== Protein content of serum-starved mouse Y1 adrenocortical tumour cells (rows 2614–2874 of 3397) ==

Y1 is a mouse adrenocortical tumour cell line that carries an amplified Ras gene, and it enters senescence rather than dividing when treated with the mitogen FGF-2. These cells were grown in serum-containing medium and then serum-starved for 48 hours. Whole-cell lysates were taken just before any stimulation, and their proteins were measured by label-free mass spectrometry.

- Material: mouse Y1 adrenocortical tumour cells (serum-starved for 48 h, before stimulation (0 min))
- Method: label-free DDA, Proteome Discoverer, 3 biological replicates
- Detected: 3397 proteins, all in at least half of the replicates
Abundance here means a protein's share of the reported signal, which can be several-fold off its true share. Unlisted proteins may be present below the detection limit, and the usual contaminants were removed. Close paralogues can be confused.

Nudcd3 (NudC domain-containing protein 3) [Q8R1N4]: 8.9 ppm; Hmgn5 (High mobility group nucleosome-binding domain-containing protein 5) [Q9JL35]: 8.9 ppm; Dnajc7 (DnaJ homolog subfamily C member 7) [Q9QYI3]: 8.9 ppm; Txndc15 (Thioredoxin domain-containing protein 15) [Q6P6J9]: 8.8 ppm, seen in 2 of 3; Get4 (Golgi to ER traffic protein 4 homolog) [Q9D1H7]: 8.8 ppm; Fmo4 (Dimethylaniline monooxygenase [N-oxide-forming] 4) [Q8VHG0]: 8.8 ppm; Virma (Protein virilizer homolog) [A2AIV2]: 8.8 ppm; Golga4 (Golgin subfamily A member 4) [Q91VW5]: 8.8 ppm; Col4a1 (Collagen alpha-1(IV) chain) [P02463]: 8.8 ppm; Sdhc (Succinate dehydrogenase cytochrome b560 subunit, mitochondrial) [Q9CZB0]: 8.8 ppm; Rfc1 (Replication factor C subunit 1) [P35601]: 8.8 ppm; Bola2 (BolA-like protein 2) [Q8BGS2]: 8.8 ppm; Ndufaf4 (NADH dehydrogenase [ubiquinone] 1 alpha subcomplex assembly factor 4) [Q9D1H6]: 8.8 ppm; Ylpm1 (YLP motif-containing protein 1) [Q9R0I7]: 8.7 ppm; Cpt1c (Palmitoyl thioesterase CPT1C) [Q8BGD5]: 8.7 ppm; Snx8 (Sorting nexin-8) [Q8CFD4]: 8.7 ppm; Camlg (Guided entry of tail-anchored proteins factor CAMLG) [P49070]: 8.7 ppm; Hpdl (4-hydroxyphenylpyruvate dioxygenase-like protein) [Q8K248]: 8.7 ppm; Ptk7 (Inactive tyrosine-protein kinase 7) [Q8BKG3]: 8.7 ppm; Sfxn2 (Sideroflexin-2) [Q925N2]: 8.7 ppm.
Vps52 (Vacuolar protein sorting-associated protein 52 homolog) [Q8C754]: 8.6 ppm; Tmed1 (Transmembrane emp24 domain-containing protein 1) [Q3V009]: 8.6 ppm; Nol7 (U3 small nucleolar RNA-associated protein NOL7) [Q9D7Z3]: 8.6 ppm; Yipf4 (Protein YIPF4) [Q8C407]: 8.6 ppm; Apeh (Acylamino-acid-releasing enzyme) [Q8R146]: 8.6 ppm; Scap (Sterol regulatory element-binding protein cleavage-activating protein) [Q6GQT6]: 8.6 ppm; Pip4k2b (Phosphatidylinositol 5-phosphate 4-kinase type-2 beta) [Q80XI4]: 8.5 ppm; Hspb8 (Heat shock protein beta-8) [Q9JK92]: 8.5 ppm; Isca2 (Iron-sulfur cluster assembly 2 homolog, mitochondrial) [Q9DCB8]: 8.5 ppm; Znf622 (Cytoplasmic 60S subunit biogenesis factor ZNF622) [Q91VY9]: 8.4 ppm; Zfpl1 (Zinc finger protein-like 1) [Q9DB43]: 8.4 ppm; Arhgef7 (Rho guanine nucleotide exchange factor 7) [Q9ES28]: 8.4 ppm; Ggcx (Vitamin K-dependent gamma-carboxylase) [Q9QYC7]: 8.4 ppm; Ppp6r3 (Serine/threonine-protein phosphatase 6 regulatory subunit 3) [Q922D4]: 8.4 ppm; Fuca2 (Plasma alpha-L-fucosidase) [Q99KR8]: 8.4 ppm; Pbdc1 (Protein PBDC1) [Q9D0B6]: 8.4 ppm; Aifm2 (Ferroptosis suppressor protein 1) [Q8BUE4]: 8.4 ppm; Ints6 (Integrator complex subunit 6) [Q6PCM2]: 8.3 ppm; Ybx3 (Y-box-binding protein 3) [Q9JKB3]: 8.3 ppm; Cux1 (Protein CASP) [P70403]: 8.3 ppm.
Vrk1 (Serine/threonine-protein kinase VRK1) [Q80X41]: 8.3 ppm; Pogz (Pogo transposable element with ZNF domain) [Q8BZH4]: 8.3 ppm; Smarcd2 (SWI/SNF-related matrix-associated actin-dependent regulator of chromatin subfamily D member 2) [Q99JR8]: 8.3 ppm; Gfus (GDP-L-fucose synthase) [P23591]: 8.2 ppm; Ankfy1 (Rabankyrin-5) [Q810B6]: 8.2 ppm; Snx27 (Sorting nexin-27) [Q3UHD6]: 8.2 ppm; Bnip1 (Vesicle transport protein SEC20) [Q6QD59]: 8.2 ppm; Timm10b (Mitochondrial import inner membrane translocase subunit Tim10 B) [Q9WV96]: 8.2 ppm; Mrps18c (Small ribosomal subunit protein bS18m) [Q8R2L5]: 8.1 ppm; Eif2b1 (Translation initiation factor eIF2B subunit alpha) [Q99LC8]: 8.1 ppm; Carm1 (Histone-arginine methyltransferase CARM1) [Q9WVG6]: 8.1 ppm; Gpc6 (Glypican-6) [Q9R087]: 8.1 ppm, seen in 2 of 3; Gemin5 (Gem-associated protein 5) [Q8BX17]: 8.1 ppm; Lypla2 (Acyl-protein thioesterase 2) [Q9WTL7]: 8.1 ppm; Rrp8 (Ribosomal RNA-processing protein 8) [Q9DB85]: 8 ppm; Cnpy4 (Protein canopy homolog 4) [Q8BQ47]: 8 ppm; Nop9 (Nucleolar protein 9) [Q8BMC4]: 8 ppm; Galnt7 (N-acetylgalactosaminyltransferase 7) [Q80VA0]: 8 ppm; Cpsf4 (Cleavage and polyadenylation specificity factor subunit 4) [Q8BQZ5]: 8 ppm; Echdc1 (Ethylmalonyl-CoA decarboxylase) [Q9D9V3]: 7.9 ppm.
Dlg2 (Disks large homolog 2) [Q91XM9]: 7.9 ppm; Tesc (Calcineurin B homologous protein 3) [Q9JKL5]: 7.9 ppm; Diablo (Diablo IAP-binding mitochondrial protein) [Q9JIQ3]: 7.8 ppm; Sh3gl1 (Endophilin-A2) [Q62419]: 7.8 ppm; Usp9x (Ubiquitin carboxyl-terminal hydrolase 9X) [P70398]: 7.8 ppm; Polr1a (DNA-directed RNA polymerase I subunit RPA1) [O35134]: 7.8 ppm; Fads6 (Fatty acid desaturase 6) [Q80UG1]: 7.8 ppm; Eif1 (Eukaryotic translation initiation factor 1) [P48024]: 7.8 ppm; Arpp19 (cAMP-regulated phosphoprotein 19) [P56212]: 7.7 ppm, seen in 2 of 3; Ints5 (Integrator complex subunit 5) [Q8CHT3]: 7.7 ppm; Chp1 (Calcineurin B homologous protein 1) [P61022]: 7.7 ppm; Plxdc1 (Plexin domain-containing protein 1) [Q91ZV7]: 7.7 ppm; Tsg101 (Tumor susceptibility gene 101 protein) [Q61187]: 7.7 ppm; Ddrgk1 (DDRGK domain-containing protein 1) [Q80WW9]: 7.7 ppm; Aplp2 (Amyloid beta precursor like protein 2) [Q06335]: 7.7 ppm; Rgs10 (Regulator of G-protein signaling 10) [Q9CQE5]: 7.7 ppm; Cops3 (COP9 signalosome complex subunit 3) [O88543]: 7.6 ppm; Ufd1 (Ubiquitin recognition factor in ER-associated degradation protein 1) [P70362]: 7.6 ppm; Fundc1 (FUN14 domain-containing protein 1) [Q9DB70]: 7.6 ppm; Mecp2 (Methyl-CpG-binding protein 2) [Q9Z2D6]: 7.6 ppm.
Myo6 (Unconventional myosin-VI) [Q64331]: 7.5 ppm; Mpdu1 (Mannose-P-dolichol utilization defect 1 protein) [Q9R0Q9]: 7.5 ppm; Cyp4f14 (Leukotriene-B4 omega-hydroxylase 3) [Q9EP75]: 7.5 ppm; Stx18 (Syntaxin-18) [Q8VDS8]: 7.5 ppm; Hmgcs1 (Hydroxymethylglutaryl-CoA synthase, cytoplasmic) [Q8JZK9]: 7.5 ppm; Gss (Glutathione synthetase) [P51855]: 7.4 ppm; Galk2 (N-acetylgalactosamine kinase) [Q68FH4]: 7.4 ppm, seen in 2 of 3; Golga5 (Golgin subfamily A member 5) [Q9QYE6]: 7.4 ppm; Gpaa1 (GPI-anchor transamidase component GPAA1) [Q9WTK3]: 7.4 ppm; Nrbp1 (Nuclear receptor-binding protein) [Q99J45]: 7.4 ppm; Map2k2 (Dual specificity mitogen-activated protein kinase kinase 2) [Q63932]: 7.4 ppm; Tpd52l1 (Tumor protein D53) [O54818]: 7.4 ppm; Serinc3 (Serine incorporator 3) [Q9QZI9]: 7.4 ppm; Acad11 (Acyl-CoA dehydrogenase family member 11) [Q80XL6]: 7.4 ppm, seen in 2 of 3; Slk (STE20-like serine/threonine-protein kinase) [O54988]: 7.4 ppm; Irf2bpl (Probable E3 ubiquitin-protein ligase IRF2BPL) [Q8K3X4]: 7.3 ppm; Fis1 (Mitochondrial fission 1 protein) [Q9CQ92]: 7.3 ppm; Clptm1l (Lipid scramblase CLPTM1L) [Q8BXA5]: 7.3 ppm; Spats2 (Spermatogenesis-associated serine-rich protein 2) [Q8K1N4]: 7.3 ppm; Rbpms (RNA-binding protein with multiple splicing) [Q9WVB0]: 7.3 ppm.
Stat3 (Signal transducer and activator of transcription 3) [P42227]: 7.3 ppm; Paox (Peroxisomal N(1)-acetyl-spermine/spermidine oxidase) [Q8C0L6]: 7.3 ppm; Rpe (Ribulose-phosphate 3-epimerase) [Q8VEE0]: 7.3 ppm; Ythdf2 (YTH domain-containing family protein 2) [Q91YT7]: 7.2 ppm; Ppic (Peptidyl-prolyl cis-trans isomerase C) [P30412]: 7.2 ppm; Ube2g2 (Ubiquitin-conjugating enzyme E2 G2) [P60605]: 7.2 ppm; Otud6b (Deubiquitinase OTUD6B) [Q8K2H2]: 7.1 ppm; Rab24 (Ras-related protein Rab-24) [P35290]: 7.1 ppm; Psmg3 (Proteasome assembly chaperone 3) [Q9CZH3]: 7.1 ppm; Appl2 (DCC-interacting protein 13-beta) [Q8K3G9]: 7.1 ppm, seen in 2 of 3; Hint3 (Adenosine 5'-monophosphoramidase HINT3) [Q9CPS6]: 7.1 ppm; Mpi (Mannose-6-phosphate isomerase) [Q924M7]: 7.1 ppm, seen in 2 of 3; Nup54 (Nuclear pore complex protein Nup54) [Q8BTS4]: 7 ppm; Prepl (Prolyl endopeptidase-like) [Q8C167]: 7 ppm; Acbd5 (Acyl-CoA-binding domain-containing protein 5) [Q5XG73]: 7 ppm; Vps13a (Intermembrane lipid transfer protein VPS13A) [Q5H8C4]: 7 ppm; Rbm4 (RNA-binding protein 4) [Q8C7Q4]: 7 ppm; Agfg2 (Arf-GAP domain and FG repeat-containing protein 2) [Q80WC7]: 7 ppm; Snx1 (Sorting nexin-1) [Q9WV80]: 6.9 ppm; Eif2b5 (Translation initiation factor eIF2B subunit epsilon) [Q8CHW4]: 6.9 ppm.
Phf6 (PHD finger protein 6) [Q9D4J7]: 6.9 ppm; Lrrc40 (Leucine-rich repeat-containing protein 40) [Q9CRC8]: 6.9 ppm; Tmem209 (Transmembrane protein 209) [Q8BRG8]: 6.9 ppm; Rab5if (GEL complex subunit OPTI) [Q9CQT9]: 6.9 ppm; Prkacb (cAMP-dependent protein kinase catalytic subunit beta) [P68181]: 6.8 ppm; Opa3 (Optic atrophy 3 protein homolog) [Q505D7]: 6.8 ppm, seen in 2 of 3; Hspa1l (Heat shock 70 kDa protein 1-like) [P16627]: 6.8 ppm; Cirbp (Cold-inducible RNA-binding protein) [P60824]: 6.8 ppm; Arf6 (ADP-ribosylation factor 6) [P62331]: 6.8 ppm; Mt1 (Metallothionein-1) [P02802]: 6.8 ppm; Uxs1 (UDP-glucuronic acid decarboxylase 1) [Q91XL3]: 6.8 ppm, seen in 2 of 3; Rpf1 (Ribosome production factor 1) [Q7TND5]: 6.8 ppm; Fcf1 (rRNA-processing protein FCF1 homolog) [Q9CTH6]: 6.7 ppm; Rab33b (Ras-related protein Rab-33B) [O35963]: 6.7 ppm; Yes1 (Tyrosine-protein kinase Yes) [Q04736]: 6.7 ppm; Polr1d (DNA-directed RNA polymerases I and III subunit RPAC2) [P97304]: 6.7 ppm; Psmg4 (Proteasome assembly chaperone 4) [P0C7N9]: 6.7 ppm; Ykt6 (Synaptobrevin homolog YKT6) [Q9CQW1]: 6.7 ppm; Usp48 (Ubiquitin carboxyl-terminal hydrolase 48) [Q3V0C5]: 6.6 ppm; Fam3a (Protein FAM3A) [Q9D8T0]: 6.6 ppm.
Fbxw8 (F-box/WD repeat-containing protein 8) [Q8BIA4]: 6.6 ppm; Mrpl30 (Large ribosomal subunit protein uL30m) [Q9D7N6]: 6.6 ppm; Nudt16l1 (Tudor-interacting repair regulator protein) [Q8VHN8]: 6.6 ppm; Slc25a40 (Mitochondrial glutathione transporter SLC25A40) [Q8BGP6]: 6.6 ppm; Ptpn23 (Tyrosine-protein phosphatase non-receptor type 23) [Q6PB44]: 6.6 ppm; Psmb9 (Proteasome subunit beta type-9) [P28076]: 6.5 ppm, seen in 2 of 3; Micu1 (Calcium uptake protein 1, mitochondrial) [Q8VCX5]: 6.5 ppm; Hspb6 (Heat shock protein beta-6) [Q5EBG6]: 6.5 ppm; Vrk2 (Serine/threonine-protein kinase VRK2) [Q8BN21]: 6.5 ppm; Afg1l (AFG1-like ATPase) [Q3V384]: 6.5 ppm; Map2 (Microtubule-associated protein 2) [P20357]: 6.5 ppm; Tsnax (Translin-associated protein X) [Q9QZE7]: 6.5 ppm; Nt5c3b (7-methylguanosine phosphate-specific 5'-nucleotidase) [Q3UFY7]: 6.5 ppm, seen in 2 of 3; Nudcd1 (NudC domain-containing protein 1) [Q6PIP5]: 6.5 ppm; C1rl (Complement C1r subcomponent-like protein) [Q3UZ09]: 6.5 ppm; Mms19 (MMS19 nucleotide excision repair protein homolog) [Q9D071]: 6.5 ppm; Ube2z (Ubiquitin-conjugating enzyme E2 Z) [Q3UE37]: 6.5 ppm; Gtf2h4 (General transcription factor IIH subunit 4) [O70422]: 6.5 ppm; Gnpat (Dihydroxyacetone phosphate acyltransferase) [P98192]: 6.5 ppm; Npr2 (Atrial natriuretic peptide receptor 2) [Q6VVW5]: 6.4 ppm.
Med24 (Mediator of RNA polymerase II transcription subunit 24) [Q99K74]: 6.4 ppm; Slc25a15 (Mitochondrial ornithine transporter 1) [Q9WVD5]: 6.4 ppm; Hmgb3 (High mobility group protein B3) [O54879]: 6.4 ppm; Fahd1 (Oxaloacetate tautomerase FAHD1, mitochondrial) [Q8R0F8]: 6.4 ppm; Tmem165 (Putative divalent cation/proton antiporter TMEM165) [P52875]: 6.4 ppm; Uqcc3 (Ubiquinol-cytochrome-c reductase complex assembly factor 3) [Q8K2T4]: 6.4 ppm; Pi4ka (Phosphatidylinositol 4-kinase alpha) [E9Q3L2]: 6.4 ppm; Rab29 (Ras-related protein Rab-7L1) [Q91YQ1]: 6.4 ppm; Exog (Nuclease EXOG, mitochondrial) [Q8C163]: 6.3 ppm; Reps1 (RalBP1-associated Eps domain-containing protein 1) [O54916]: 6.3 ppm; Spag9 (C-Jun-amino-terminal kinase-interacting protein 4) [Q58A65]: 6.3 ppm; Lias (Lipoyl synthase, mitochondrial) [Q99M04]: 6.3 ppm; Suz12 (Polycomb protein Suz12) [Q80U70]: 6.3 ppm; Grn (Progranulin) [P28798]: 6.3 ppm; Polr1b (DNA-directed RNA polymerase I subunit RPA2) [P70700]: 6.2 ppm; Glrx2 (Glutaredoxin-2, mitochondrial) [Q923X4]: 6.2 ppm; Tns3 (Tensin-3) [Q5SSZ5]: 6.2 ppm; Lemd3 (Inner nuclear membrane protein Man1) [Q9WU40]: 6.2 ppm; Mcrip1 (Mapk-regulated corepressor-interacting protein 1) [Q3UGS4]: 6.2 ppm; Tmem70 (Transmembrane protein 70, mitochondrial) [Q921N7]: 6.2 ppm.
Ascc3 (Activating signal cointegrator 1 complex subunit 3) [E9PZJ8]: 6.2 ppm; Wdr26 (WD repeat-containing protein 26) [Q8C6G8]: 6.1 ppm; Nkrf (NF-kappa-B-repressing factor) [Q8BY02]: 6.1 ppm, seen in 2 of 3; Slc38a10 (Solute carrier family 38 member 10) [Q5I012]: 6.1 ppm; Lama5 (Laminin subunit alpha-5) [Q61001]: 6.1 ppm; Dnajb1 (DnaJ homolog subfamily B member 1) [Q9QYJ3]: 6.1 ppm; Mindy1 (Ubiquitin carboxyl-terminal hydrolase MINDY-1) [Q76LS9]: 6.1 ppm; Pyurf (Protein preY, mitochondrial) [Q9D1C3]: 6.1 ppm; Dync1li1 (Cytoplasmic dynein 1 light intermediate chain 1) [Q8R1Q8]: 6.1 ppm; Cox7b (Cytochrome c oxidase subunit 7B, mitochondrial) [P56393]: 6 ppm; Isy1 (Pre-mRNA-splicing factor ISY1 homolog) [Q69ZQ2]: 6 ppm; Acta2 (Actin, aortic smooth muscle) [P62737]: 6 ppm, seen in 2 of 3; Stom (Stomatin) [P54116]: 6 ppm; Dpf2 (Zinc finger protein ubi-d4) [Q61103]: 6 ppm; Pphln1 (Periphilin-1) [Q8K2H1]: 6 ppm, seen in 2 of 3; Mt3 (Metallothionein-3) [P28184]: 6 ppm; Tial1 (Nucleolysin TIAR) [P70318]: 6 ppm; Fv1 (Friend virus susceptibility protein 1) [P70213]: 6 ppm; Polr2i (DNA-directed RNA polymerase II subunit RPB9) [P60898]: 5.9 ppm; Ddx31 (ATP-dependent DNA helicase DDX31) [Q6NZQ2]: 5.9 ppm.
Plgrkt (Plasminogen receptor (KT)) [Q9D3P8]: 5.9 ppm; Pam (Peptidyl-glycine alpha-amidating monooxygenase) [P97467]: 5.9 ppm; Fen1 (Flap endonuclease 1) [P39749]: 5.9 ppm, seen in 2 of 3; Nudt4 (Diphosphoinositol polyphosphate phosphohydrolase 2) [Q8R2U6]: 5.9 ppm; Wdr77 (Methylosome protein WDR77) [Q99J09]: 5.9 ppm; Smc5 (Structural maintenance of chromosomes protein 5) [Q8CG46]: 5.9 ppm; Mapk14 (Mitogen-activated protein kinase 14) [P47811]: 5.9 ppm; Ampd2 (AMP deaminase 2) [Q9DBT5]: 5.9 ppm; Gtf3c5 (General transcription factor 3C polypeptide 5) [Q8R2T8]: 5.8 ppm; Jmjd1c (Probable JmjC domain-containing histone demethylation protein 2C) [Q69ZK6]: 5.8 ppm, seen in 2 of 3; Luc7l (Putative RNA-binding protein Luc7-like 1) [Q9CYI4]: 5.8 ppm; Rusf1 (RUS family member 1) [Q91W34]: 5.8 ppm, seen in 2 of 3; Mrpl54 (Large ribosomal subunit protein mL54) [Q9CPW3]: 5.8 ppm; Rpusd4 (Pseudouridylate synthase RPUSD4, mitochondrial) [Q9CWX4]: 5.8 ppm; Akr1e2 (1,5-anhydro-D-fructose reductase) [Q9DCT1]: 5.8 ppm; Exosc2 (Exosome complex component RRP4) [Q8VBV3]: 5.8 ppm; Timm22 (Mitochondrial import inner membrane translocase subunit Tim22) [Q9CQ85]: 5.8 ppm; Lamc1 (Laminin subunit gamma-1) [P02468]: 5.8 ppm; Cox15 (Heme A synthase COX15) [Q8BJ03]: 5.8 ppm; Ap3m1 (AP-3 complex subunit mu-1) [Q9JKC8]: 5.7 ppm.
Nudt5 (ADP-sugar pyrophosphatase) [Q9JKX6]: 5.7 ppm, seen in 2 of 3; Grb2 (Growth factor receptor-bound protein 2) [Q60631]: 5.7 ppm; Qrsl1 (Glutamyl-tRNA(Gln) amidotransferase subunit A, mitochondrial) [Q9CZN8]: 5.7 ppm; Map7d1 (MAP7 domain-containing protein 1) [A2AJI0]: 5.7 ppm; Palm (Paralemmin-1) [Q9Z0P4]: 5.7 ppm; Gatad2a (Transcriptional repressor p66 alpha) [Q8CHY6]: 5.7 ppm; Nudt13 (NAD(P)H pyrophosphatase NUDT13, mitochondrial) [Q8JZU0]: 5.7 ppm; Zcchc8 (Zinc finger CCHC domain-containing protein 8) [Q9CYA6]: 5.7 ppm; Surf4 (Surfeit locus protein 4) [Q64310]: 5.6 ppm; Efr3a (Protein EFR3 homolog A) [Q8BG67]: 5.6 ppm, seen in 2 of 3; Inppl1 (Phosphatidylinositol 3,4,5-trisphosphate 5-phosphatase 2) [Q6P549]: 5.6 ppm; Fhod1 (FH1/FH2 domain-containing protein 1) [Q6P9Q4]: 5.6 ppm; Golm2 (Protein GOLM2) [Q6P2L7]: 5.6 ppm; Scfd2 (Sec1 family domain-containing protein 2) [Q8BTY8]: 5.6 ppm; Prps1 (Ribose-phosphate pyrophosphokinase 1) [Q9D7G0]: 5.6 ppm; Ppp2r1b (Serine/threonine-protein phosphatase 2A 65 kDa regulatory subunit A beta isoform) [Q7TNP2]: 5.6 ppm; Fermt2 (Fermitin family homolog 2) [Q8CIB5]: 5.6 ppm, seen in 2 of 3; Frg1 (Protein FRG1) [P97376]: 5.6 ppm; Acot8 (Acyl-coenzyme A thioesterase 8) [P58137]: 5.6 ppm; Ppp1r7 (Protein phosphatase 1 regulatory subunit 7) [Q3UM45]: 5.6 ppm.
Slc23a2 (Solute carrier family 23 member 2) [Q9EPR4]: 5.6 ppm; Rbm26 (RNA-binding protein 26) [Q6NZN0]: 5.5 ppm; Wdr74 (WD repeat-containing protein 74) [Q8VCG3]: 5.5 ppm; Thnsl1 (Threonine synthase-like 1) [Q8BH55]: 5.5 ppm, seen in 2 of 3; Prmt3 (Protein arginine N-methyltransferase 3) [Q922H1]: 5.5 ppm; Pigt (GPI-anchor transamidase component PIGT) [Q8BXQ2]: 5.5 ppm; Birc6 (Dual E2 ubiquitin-conjugating enzyme/E3 ubiquitin-protein ligase BIRC6) [O88738]: 5.4 ppm; Fdft1 (Squalene synthase) [P53798]: 5.4 ppm; Atp6ap2 (Renin receptor) [Q9CYN9]: 5.4 ppm; Jund (Transcription factor JunD) [P15066]: 5.4 ppm, seen in 2 of 3; Agrn (Agrin) [A2ASQ1]: 5.3 ppm, seen in 2 of 3; Trmt1l (tRNA (guanine(27)-N(2))-dimethyltransferase) [A2RSY6]: 5.3 ppm; Map1lc3a (Microtubule-associated protein 1 light chain 3 alpha) [Q91VR7]: 5.3 ppm; Stx17 (Syntaxin-17) [Q9D0I4]: 5.3 ppm; Mrpl57 (Large ribosomal subunit protein mL63) [Q9CQF8]: 5.3 ppm; Vps26b (Vacuolar protein sorting-associated protein 26B) [Q8C0E2]: 5.3 ppm; Slc25a45 (Solute carrier family 25 member 45) [Q8CFJ7]: 5.3 ppm; Kirrel1 (Kin of IRRE-like protein 1) [Q80W68]: 5.3 ppm, seen in 2 of 3; Tmx4 (Thioredoxin-related transmembrane protein 4) [Q8C0L0]: 5.3 ppm; Scaf8 (SR-related and CTD-associated factor 8) [Q6DID3]: 5.3 ppm.
Amdhd2 (N-acetylglucosamine-6-phosphate deacetylase) [Q8JZV7]: 5.3 ppm.